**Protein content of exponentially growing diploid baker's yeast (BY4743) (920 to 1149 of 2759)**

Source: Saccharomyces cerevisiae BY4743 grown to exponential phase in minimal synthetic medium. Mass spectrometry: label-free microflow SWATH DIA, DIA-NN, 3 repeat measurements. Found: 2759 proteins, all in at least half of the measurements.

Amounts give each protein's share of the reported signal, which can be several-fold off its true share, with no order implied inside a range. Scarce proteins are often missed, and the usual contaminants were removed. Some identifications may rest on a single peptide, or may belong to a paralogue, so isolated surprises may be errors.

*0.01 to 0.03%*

| symbol | description |
| --- | --- |
| ADE8 | Phosphoribosylglycinamide formyltransferase |
| AIM17 | Probable oxidoreductase AIM17 |
| AIM29 | Altered inheritance rate of mitochondria protein 29 |
| AIM45 | Probable electron transfer flavoprotein subunit alpha, mitochondrial |
| AIM7 | Protein AIM7 |
| ALG9 | Alpha-1,2-mannosyltransferase ALG9 |
| ARC19 | Actin-related protein 2/3 complex subunit 4 |
| ARD1 | N-terminal acetyltransferase A complex catalytic subunit ARD1 |
| ARL1 | ADP-ribosylation factor-like protein 1 |
| ARP9 | Actin-like protein ARP9 |
| ATP14 | ATP synthase subunit H, mitochondrial |
| ATP20 | ATP synthase subunit g, mitochondrial |
| AYR1 | NADPH-dependent 1-acyldihydroxyacetone phosphate reductase |
| BCH1 | Protein BCH1 |
| BDH1 | (R,R)-butanediol dehydrogenase |
| BMT6 | 25S rRNA (uridine(2843)-N(3))-methyltransferase |
| BNA5 | Kynureninase |
| CBC2 | Nuclear cap-binding protein subunit 2 |
| CDC21 | Thymidylate synthase |
| CDC39 | General negative regulator of transcription subunit 1 |
| CDC73 | Cell division control protein 73 |
| CDS1 | Phosphatidate cytidylyltransferase |
| CHS5 | Chitin biosynthesis protein CHS5 |
| CIC1 | Proteasome-interacting protein CIC1 |
| CIT2 | Citrate synthase, peroxisomal |
| CKA2 | Casein kinase II subunit alpha' |
| CMK2 | Calcium/calmodulin-dependent protein kinase II |
| CMP2 | Serine/threonine-protein phosphatase 2B catalytic subunit A2 |
| COX5A | Cytochrome c oxidase subunit 5A, mitochondrial |
| CRM1 | Exportin-1 |
| CSE1 | Importin alpha re-exporter |
| CTS1 | Endochitinase |
| CTT1 | Catalase T |
| CUE1 | Coupling of ubiquitin conjugation to ER degradation protein 1 |
| DAL3 | Ureidoglycolate lyase |
| DAP1 | Damage response protein 1 |
| DAP2 | Dipeptidyl aminopeptidase B |
| DBF2 | Cell cycle protein kinase DBF2 |
| DID2 | Vacuolar protein-sorting-associated protein 46 |
| DID4 | DOA4-independent degradation protein 4 |
| DOT5 | Peroxiredoxin DOT5 |
| DSE4 | Glucan endo-1,3-beta-D-glucosidase 1 |
| ECM14 | Inactive metallocarboxypeptidase ECM14 |
| EFM5 | Protein-lysine N-methyltransferase EFM5 |
| EGD1 | Nascent polypeptide-associated complex subunit beta-1 |
| ELP2 | Elongator complex protein 2 |
| EMP24 | Endosomal protein P24B |
| ERG27 | 3-keto-steroid reductase ERG27 |
| ERG9 | Squalene synthase ERG9 |
| ERR3/ERR1/ERR2 | Enolase-related protein 3 |
| ESF1 | Pre-rRNA-processing protein ESF1 |
| ETT1 | Enhancer of translation termination 1 |
| EUG1 | Protein disulfide-isomerase EUG1 |
| FAT1 | Very long-chain fatty acid transport protein |
| FES1 | Hsp70 nucleotide exchange factor FES1 |
| FMP41 | Oxaloacetate tautomerase FMP41, mitochondrial |
| FRA1 | Putative Xaa-Pro aminopeptidase FRA1 |
| GAD1 | Glutamate decarboxylase |
| GAT1 | Transcriptional regulatory protein GAT1 |
| GCD6 | Translation initiation factor eIF2B subunit epsilon |
| GCD7 | Translation initiation factor eIF2B subunit beta |
| GET4 | Golgi to ER traffic protein 4 |
| GLC3 | 1,4-alpha-glucan-branching enzyme |
| GPX2/HYR1 | Glutathione peroxidase-like peroxiredoxin 2 |
| GSC2 | 1,3-beta-glucan synthase component GSC2 |
| GUT2 | Glycerol-3-phosphate dehydrogenase, mitochondrial |
| HAM1 | Inosine triphosphate pyrophosphatase |
| HAS1 | ATP-dependent RNA helicase HAS1 |
| HEM13 | Oxygen-dependent coproporphyrinogen-III oxidase |
| HEM15 | Ferrochelatase, mitochondrial |
| HEM2 | Delta-aminolevulinic acid dehydratase |
| HHO1 | Histone H1 |
| HIS3 | Imidazoleglycerol-phosphate dehydratase |
| HRK1 | Serine/threonine-protein kinase HRK1 |
| HTZ1 | Histone H2A.Z |
| IKI3 | Elongator complex protein 1 |
| IML2 | Inclusion body clearance protein IML2 |
| KRE6 | Beta-glucan synthesis-associated protein KRE6 |
| KTR3 | Probable mannosyltransferase KTR3 |
| LHS1 | Heat shock protein 70 homolog LHS1 |
| LSB1 | LAS seventeen-binding protein 1 |
| LSB3 | LAS seventeen-binding protein 3 |
| LSM1 | LSM1-LSM7 complex subunit LSM1 |
| LSM4 | LSM complex subunit LSM4 |
| LSM5 | LSM complex subunit LSM5 |
| MAM33 | Mitochondrial acidic protein MAM33 |
| MAS2 | Mitochondrial-processing peptidase subunit alpha |
| MCM3 | DNA replication licensing factor MCM3 |
| MDY2 | Ubiquitin-like protein MDY2 |
| MET2 | Homoserine O-acetyltransferase |
| MET7 | Folylpolyglutamate synthase |
| MIC10 | MICOS complex subunit MIC10 |
| MIC19 | MICOS complex subunit MIC19 |
| MIC60 | MICOS complex subunit MIC60 |
| MMS2 | Ubiquitin-conjugating enzyme variant MMS2 |
| MNN2 | Alpha-1,2-mannosyltransferase MNN2 |
| MSC1 | Meiotic sister chromatid recombination protein 1 |
| MYO2 | Myosin-2 |
| NAS6 | Probable 26S proteasome regulatory subunit p28 |
| NAT1 | N-terminal acetyltransferase A complex subunit NAT1 |
| NFS1 | Cysteine desulfurase, mitochondrial |
| NFU1 | NifU-like protein, mitochondrial |
| NIC96 | Nucleoporin NIC96 |
| NIP7 | 60S ribosome subunit biogenesis protein NIP7 |
| NMA111 | Pro-apoptotic serine protease NMA111 |
| NMD3 | 60S ribosomal export protein NMD3 |
| NNR2 | ATP-dependent (S)-NAD(P)H-hydrate dehydratase |
| NOG1 | Nucleolar GTP-binding protein 1 |
| NPL6 | Chromatin structure-remodeling complex subunit RSC7 |
| NQM1 | Transaldolase NQM1 |
| NRD1 | Protein NRD1 |
| NUG1 | Nuclear GTP-binding protein NUG1 |
| OSH6 | Oxysterol-binding protein homolog 6 |
| OSH7 | Oxysterol-binding protein homolog 7 |
| OST1 | Dolichyl-diphosphooligosaccharide--protein glycosyltransferase subunit 1 |
| OXP1 | 5-oxoprolinase |
| PAC10 | Prefoldin subunit 3 |
| PBP1 | PAB1-binding protein 1 |
| PDX1 | Pyruvate dehydrogenase complex protein X component, mitochondrial |
| PEP1 | Vacuolar protein sorting/targeting protein VPS10 |
| PEX19 | Peroxisomal membrane protein import receptor PEX19 |
| PFD1 | Prefoldin subunit 1 |
| PGA3 | Plasma membrane-associated coenzyme Q6 reductase PGA3 |
| PIM1 | Lon protease homolog, mitochondrial |
| PMC1 | Calcium-transporting ATPase 2 |
| PRD1 | Saccharolysin |
| PRE4 | Proteasome subunit beta type-7 |
| PRP43 | Pre-mRNA-splicing factor ATP-dependent RNA helicase PRP43 |
| PSD1 | Phosphatidylserine decarboxylase proenzyme 1, mitochondrial |
| PSE1 | Importin subunit beta-3 |
| PSG1 | PMA1 stabilization in the Golgi protein 1 |
| PTC7 | Protein phosphatase 2C homolog 7, mitochondrial |
| PTH2 | Peptidyl-tRNA hydrolase 2 |
| PUS1 | tRNA pseudouridine synthase 1 |
| PYC2 | Pyruvate carboxylase 2 |
| RAP1 | DNA-binding protein RAP1 |
| RBG1 | Ribosome-interacting GTPase 1 |
| RBG2 | Ribosome-interacting GTPase 2 |
| RBK1 | Ribokinase |
| RCN2 | Regulator of calcineurin 2 |
| RDI1 | Rho GDP-dissociation inhibitor |
| REB1 | DNA-binding protein REB1 |
| RFA2 | Replication factor A protein 2 |
| RFA3 | Replication factor A protein 3 |
| RIB5 | Riboflavin synthase |
| RIP1 | Cytochrome b-c1 complex subunit Rieske, mitochondrial |
| RLP24 | Ribosome biogenesis protein RLP24 |
| RPA135 | DNA-directed RNA polymerase I subunit RPA135 |
| RPB8 | DNA-directed RNA polymerases I, II, and III subunit RPABC3 |
| RPC19 | DNA-directed RNA polymerases I and III subunit RPAC2 |
| RPD3 | Histone deacetylase RPD3 |
| RPF2 | Ribosome biogenesis protein RPF2 |
| RPL7B | Large ribosomal subunit protein uL30B |
| RPO26 | DNA-directed RNA polymerases I, II, and III subunit RPABC2 |
| RPT4 | 26S proteasome subunit RPT4 |
| RRB1 | Ribosome assembly protein RRB1 |
| RRP3 | ATP-dependent rRNA helicase RRP3 |
| RSM19 | Small ribosomal subunit protein uS19m |
| RTG2 | Retrograde regulation protein 2 |
| RTS1 | Serine/threonine-protein phosphatase 2A 56 kDa regulatory subunit delta isoform |
| SCS7 | Ceramide very long chain fatty acid hydroxylase SCS7 |
| SCW10 | Probable family 17 glucosidase SCW10 |
| SDH2 | Succinate dehydrogenase [ubiquinone] iron-sulfur subunit, mitochondrial |
| SDS24 | Protein SDS24 |
| SEC65 | Signal recognition particle subunit SEC65 |
| SEC7 | ADP-ribosylation factor guanine nucleotide-exchange factor SEC7 |
| SEC72 | Translocation protein SEC72 |
| SER2 | Phosphoserine phosphatase |
| SFB3 | SED5-binding protein 3 |
| SHE10 | Outer spore wall assembly protein SHE10 |
| SIT4 | Serine/threonine-protein phosphatase PP1-1 |
| SLA2 | Protein SLA2 |
| SLC1 | 1-acyl-sn-glycerol-3-phosphate acyltransferase |
| SNC2 | Synaptobrevin homolog 2 |
| SNF1 | Carbon catabolite-derepressing protein kinase |
| SNF4 | 5'-AMP-activated protein kinase subunit gamma |
| SNZ1 | Pyridoxal 5'-phosphate synthase subunit SNZ1 |
| SOL4 | 6-phosphogluconolactonase 4 |
| SPT6 | Transcription elongation factor SPT6 |
| SRM1 | Guanine nucleotide exchange factor SRM1 |
| SRP68 | Signal recognition particle subunit SRP68 |
| SRP72 | Signal recognition particle subunit SRP72 |
| SRY1 | L-threo-3-hydroxyaspartate ammonia-lyase |
| SSO1/SSO2 | Protein SSO1 |
| STF1 | F(1)-ATPase inhibitor STF1, mitochondrial |
| STO1 | Nuclear cap-binding protein complex subunit 1 |
| STT3 | Dolichyl-diphosphooligosaccharide--protein glycosyltransferase subunit STT3 |
| SUB1 | RNA polymerase II transcriptional coactivator SUB1 |
| SUC2 | Invertase 2 |
| TCD2 | tRNA threonylcarbamoyladenosine dehydratase 2 |
| TIM9 | Mitochondrial import inner membrane translocase subunit TIM9 |
| TMA108 | Protein TMA108 |
| TMA22 | Translation machinery-associated protein 22 |
| TOM1 | E3 ubiquitin-protein ligase TOM1 |
| TOM20 | Mitochondrial import receptor subunit TOM20 |
| TOP2 | DNA topoisomerase 2 |
| TPA1 | Prolyl 3,4-dihydroxylase TPA1 |
| TRM112 | Multifunctional methyltransferase subunit TRM112 |
| TWF1 | Twinfilin-1 |
| UBP3 | Ubiquitin carboxyl-terminal hydrolase 3 |
| UTP22 | U3 small nucleolar RNA-associated protein 22 |
| VCX1 | Vacuolar calcium ion transporter |
| VIP1 | Inositol hexakisphosphate and diphosphoinositol-pentakisphosphate kinase |
| VMA8 | V-type proton ATPase subunit D |
| VPS4 | Vacuolar protein sorting-associated protein 4 |
| YBL036C | Pyridoxal phosphate homeostasis protein |
| YBT1 | ATP-dependent bile acid permease |
| YCL042W | Putative uncharacterized protein YCL042W |
| YCR090C | UPF0587 protein YCR090C |
| YER134C | Putative magnesium-dependent phosphatase YER134C |
| YFR006W | Uncharacterized peptidase YFR006W |
| YGL242C | Ankyrin repeat-containing protein YGL242C |
| YGR054W | Eukaryotic translation initiation factor 2A |
| YJR096W | Uncharacterized oxidoreductase YJR096W |
| YJU3 | Monoglyceride lipase |
| YKR018C | IML2-like protein YKR018C |
| YMR178W | Uncharacterized protein YMR178W |
| YNK1 | Nucleoside diphosphate kinase |
| YNL108C | Uncharacterized protein YNL108C |
| YNR021W | UPF0674 endoplasmic reticulum membrane protein YNR021W |
| YOL098C | Uncharacterized protein YOL098C |
| YOR131C | Uncharacterized hydrolase YOR131C |
| YOR283W | Broad-specificity phosphatase YOR283W |
| YPK1/YPK2 | Serine/threonine-protein kinase YPK1 |
| YPL067C | Uncharacterized protein YPL067C |
| YPR148C | Uncharacterized protein YPR148C |
| YPT6 | GTP-binding protein YPT6 |
| YSC84/LSB3 | Protein YSC84 |
| ZRT1 | Zinc-regulated transporter 1 |
| ZTA1 | Probable quinone oxidoreductase |